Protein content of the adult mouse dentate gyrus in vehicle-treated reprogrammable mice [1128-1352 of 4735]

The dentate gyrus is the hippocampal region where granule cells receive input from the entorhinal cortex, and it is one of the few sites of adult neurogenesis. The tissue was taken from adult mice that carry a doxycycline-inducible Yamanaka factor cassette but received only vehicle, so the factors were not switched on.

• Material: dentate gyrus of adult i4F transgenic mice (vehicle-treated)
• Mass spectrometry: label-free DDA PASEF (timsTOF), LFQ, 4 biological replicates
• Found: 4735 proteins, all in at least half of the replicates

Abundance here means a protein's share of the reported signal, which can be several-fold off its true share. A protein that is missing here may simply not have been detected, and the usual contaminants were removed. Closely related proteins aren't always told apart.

rank,gene,accession,abundance (ppm),found in
1128,Gmppb,Q8BTZ7,130,4/4
1129,Arcn1,Q5XJY5,130,4/4
1130,Hnrnpa1,P49312,130,4/4
1131,Rpl27a,P14115,130,4/4
1132,Anp32b,Q9EST5,130,4/4
1133,Eci2,Q9WUR2,130,4/4
1134,Necab2,Q91ZP9,130,4/4
1135,Grk2,Q99MK8,130,4/4
1136,Gorasp2,Q99JX3,130,4/4
1137,Iigp1c,Q3UED7,130,2/4
1138,Rps25,P62852,130,4/4
1139,Elavl1,P70372,130,4/4
1140,Snx5,Q9D8U8,130,4/4
1141,Nos1,Q9Z0J4,130,4/4
1142,Prickle2,Q80Y24,130,4/4
1143,Rap1gap,A2ALS5,130,4/4
1144,Capns1,O88456,130,4/4
1145,Trappc10,Q3TLI0,130,4/4
1146,Snrpa,Q62189,130,4/4
1147,Slc30a9,Q5IRJ6,130,4/4
1148,Aldh9a1,Q9JLJ2,130,4/4
1149,Astn1,Q61137,130,4/4
1150,Ppp6r2,Q8R3Q2,130,4/4
1151,Tnpo2,Q99LG2,130,4/4
1152,Sdcbp,O08992,130,4/4
1153,Rps20,P60867,130,4/4
1154,Actr10,Q9QZB7,130,4/4
1155,Eif4a3,Q91VC3,130,4/4
1156,Plaa,P27612,130,4/4
1157,Fam131b,Q3TY60,130,4/4
1158,Serbp1,Q9CY58,130,4/4
1159,Rufy3,Q9D394,130,4/4
1160,Gsn,P13020,120,4/4
1161,Dbt,P53395,120,4/4
1162,Rack1,P68040,120,4/4
1163,Dctn1,O08788,120,4/4
1164,Arhgef2,Q60875,120,4/4
1165,Map7d1,A2AJI0,120,4/4
1166,Ube2m,P61082,120,4/4
1167,Cotl1,Q9CQI6,120,4/4
1168,Coq9,Q8K1Z0,120,4/4
1169,Flot2,Q60634,120,4/4
1170,Ube2o,Q6ZPJ3,120,4/4
1171,Vps52,Q8C754,120,4/4
1172,Cdc42bpb,Q7TT50,120,4/4
1173,Sec24b,Q80ZX0,120,4/4
1174,Aip,O08915,120,4/4
1175,Cpe,Q00493,120,4/4
1176,Hycc2,Q8C729,120,4/4
1177,Pfdn1,Q9CWM4,120,4/4
1178,Ndufb4,Q9CQC7,120,4/4
1179,Mat2a,Q3THS6,120,4/4
1180,Itgav,P43406,120,4/4
1181,Prdx3,P20108,120,4/4
1182,Prkce,P16054,120,4/4
1183,Gart,Q64737,120,4/4
1184,Cpt1c,Q8BGD5,120,4/4
1185,Coro2b,Q8BH44,120,4/4
1186,Sar1a,P36536,120,4/4
1187,Psmd12,Q9D8W5,120,4/4
1188,Rpl3,P27659,120,4/4
1189,Pcdhgc5,Q91XW9,120,4/4
1190,Ptn,P63089,120,4/4
1191,Ncs1,Q8BNY6,120,4/4
1192,Appl1,Q8K3H0,120,4/4
1193,Mtarc2,Q922Q1,120,4/4
1194,Apmap,Q9D7N9,120,4/4
1195,Thsd7a,Q69ZU6,120,4/4
1196,Myef2,Q8C854,120,4/4
1197,Arf5,P84084,120,4/4
1198,Psd,Q5DTT2,120,4/4
1199,Nova2,A0A1W2P872,120,4/4
1200,Edc4,Q3UJB9,120,4/4
1201,Clstn1,Q9EPL2,120,4/4
1202,Cdh11,P55288,120,4/4
1203,Rbm14,Q8C2Q3,120,4/4
1204,Khdrbs1,Q60749,120,4/4
1205,Abcb8,Q9CXJ4,120,4/4
1206,Mtx2,O88441,120,4/4
1207,Hnrnpm,Q9D0E1,120,4/4
1208,Sugt1,Q9CX34,120,4/4
1209,H3-3a/H3-5,P84244,120,4/4
1210,Ppm1a,P49443,120,4/4
1211,Cask,O70589,120,4/4
1212,L1cam,P11627,120,4/4
1213,Dnaja3,Q99M87,110,4/4
1214,Gripap1,Q8VD04,110,4/4
1215,Rph3a,P47708,110,4/4
1216,Sipa1l1,Q8C0T5,110,4/4
1217,Grcc10,O35127,110,4/4
1218,Dync1li2,Q6PDL0,110,4/4
1219,Slc2a3,P32037,110,4/4
1220,Capza1,P47753,110,4/4
1221,Braf,P28028,110,4/4
1222,Prkaa1,Q5EG47,110,4/4
1223,Sec31a,Q3UPL0,110,4/4
1224,Cpne1,Q8C166,110,4/4
1225,Tpd52l2,Q9CYZ2,110,4/4
1226,Mecr,Q9DCS3,110,4/4
1227,Afdn,Q9QZQ1,110,4/4
1228,Fmn2,Q9JL04,110,4/4
1229,Ubqln2,Q9QZM0,110,4/4
1230,Psmc5,P62196,110,4/4
1231,Ak4,Q9WUR9,110,4/4
1232,Nnt,Q61941,110,4/4
1233,Ttyh3,Q6P5F7,110,4/4
1234,Vps4a,Q8VEJ9,110,4/4
1235,Mag,P20917,110,4/4
1236,Cops2,P61202,110,4/4
1237,Gria3,Q9Z2W9,110,4/4
1238,Nampt,Q99KQ4,110,4/4
1239,Dnaja1,P63037,110,4/4
1240,Nars1,Q8BP47,110,4/4
1241,Lta4h,P24527,110,4/4
1242,Lamtor2,Q9JHS3,110,4/4
1243,Psmd6,Q99JI4,110,4/4
1244,Stxbp6,Q8R3T5,110,4/4
1245,Rpl13,P47963,110,4/4
1246,Acsl4,Q9QUJ7,110,4/4
1247,Comt,O88587,110,4/4
1248,Fdxr,Q61578,110,4/4
1249,Cand2,Q6ZQ73,110,4/4
1250,Gja1,P23242,110,4/4
1251,Sart1,Q9Z315,110,4/4
1252,Ruvbl1,P60122,110,4/4
1253,Kpna3,O35344,110,4/4
1254,Daam2,Q80U19,110,4/4
1255,Cdh10,P70408,110,4/4
1256,Pls3,Q99K51,110,4/4
1257,Fbxl16,A2RT62,110,4/4
1258,Atg3,Q9CPX6,110,4/4
1259,Gna13,P27601,110,4/4
1260,Ilf2,Q9CXY6,110,4/4
1261,Lin7c,O88952,110,4/4
1262,Tom1,O88746,110,4/4
1263,Naca,Q60817,110,4/4
1264,Lrrk2,Q5S006,110,4/4
1265,Apoe,P08226,110,4/4
1266,Paics,Q9DCL9,110,4/4
1267,Nptx1,Q62443,110,4/4
1268,Pdk3,Q922H2,110,4/4
1269,Smpd3,Q9JJY3,110,4/4
1270,Acyp1,P56376,110,4/4
1271,Aimp2,Q8R010,110,4/4
1272,Mtdh,Q80WJ7,110,4/4
1273,Gpm6b,P35803,110,4/4
1274,Eci1,P42125,110,4/4
1275,Cntnap2,Q9CPW0,110,4/4
1276,Fmnl1,Q9JL26,110,4/4
1277,Ethe1,Q9DCM0,110,4/4
1278,Pde12,Q3TIU4,110,4/4
1279,Rab39b,Q8BHC1,110,3/4
1280,Epm2aip1,Q8VEH5,110,4/4
1281,Aars1,Q8BGQ7,110,4/4
1282,Apool,Q78IK4,110,4/4
1283,Cbr1,P48758,110,4/4
1284,Calb1,P12658,110,4/4
1285,Plcl1,Q3USB7,110,4/4
1286,Tmem126a,Q9D8Y1,110,4/4
1287,Srrt,Q99MR6,110,4/4
1288,Vps26a,P40336,110,4/4
1289,Rabep1,O35551,110,4/4
1290,Plxnb1,Q8CJH3,110,4/4
1291,Ndufb5,Q9CQH3,110,4/4
1292,Pfas,Q5SUR0,110,4/4
1293,Agl,F8VPN4,110,4/4
1294,Psmd7,P26516,110,4/4
1295,Apba1,B2RUJ5,110,4/4
1296,Nmral1,Q8K2T1,110,4/4
1297,Cntn2,Q61330,100,4/4
1298,Tcea1,P10711,100,4/4
1299,Chid1,Q922Q9,100,4/4
1300,Rps3a,P97351,100,4/4
1301,Tuba8,Q9JJZ2,100,4/4
1302,Nup155,Q99P88,100,4/4
1303,Fsd1,Q7TPM6,100,4/4
1304,Snx6,Q6P8X1,100,4/4
1305,Trim9,Q8C7M3,100,4/4
1306,Hgs,Q99LI8,100,4/4
1307,Cacng2,O88602,100,4/4
1308,Ncl,P09405,100,4/4
1309,Nwd2,Q6P5U7,100,4/4
1310,Emc2,Q9CRD2,100,4/4
1311,Epha7,Q61772,100,4/4
1312,Cpne7,Q0VE82,100,4/4
1313,Csde1,Q91W50,100,4/4
1314,Phactr1,Q2M3X8,100,4/4
1315,Pcyt2,Q922E4,100,4/4
1316,Ssr4,Q62186,100,4/4
1317,Stim1,P70302,100,4/4
1318,Hars2,Q99KK9,100,4/4
1319,Btbd17,Q9DB72,100,4/4
1320,Cmpk2,Q3U5Q7,100,4/4
1321,Copa,Q8CIE6,100,4/4
1322,Reep2,Q8VCD6,100,4/4
1323,Shmt2,Q9CZN7,100,4/4
1324,Ipo5,Q8BKC5,100,4/4
1325,Ptgr3,Q8BGC4,100,4/4
1326,Hyou1,Q9JKR6,100,4/4
1327,Ociad1,Q9CRD0,100,4/4
1328,Psme3,P61290,100,4/4
1329,Mrpl12,Q9DB15,100,4/4
1330,Mtor,Q9JLN9,100,4/4
1331,Sik3,Q6P4S6,100,4/4
1332,Dync1i1,O88485,100,4/4
1333,Map7d2,A2AG50,100,4/4
1334,Hcn2,O88703,100,4/4
1335,Akr1b10,G5E895,100,4/4
1336,Serpina3k,A0A0R4J0I1,100,4/4
1337,Plpbp,Q9Z2Y8,100,4/4
1338,Strn3,B2RQS1,100,4/4
1339,Sez6l2,Q4V9Z5,100,4/4
1340,Sestd1,Q80UK0,99,4/4
1341,Prxl2b,Q9DB60,99,4/4
1342,Calcoco1,Q8CGU1,99,4/4
1343,Snu13,Q9D0T1,99,4/4
1344,Gprc5b,Q923Z0,99,4/4
1345,Stub1,Q9WUD1,99,4/4
1346,Copg1,Q9QZE5,99,4/4
1347,Pitpnm1,O35954,98,4/4
1348,Ntrk3,Q6VNS1,98,4/4
1349,Rps23,P62267,98,4/4
1350,Syt2,P46097,98,4/4
1351,Cyp2d22,Q9JKY7,98,4/4
1352,Inpp1,P49442,98,4/4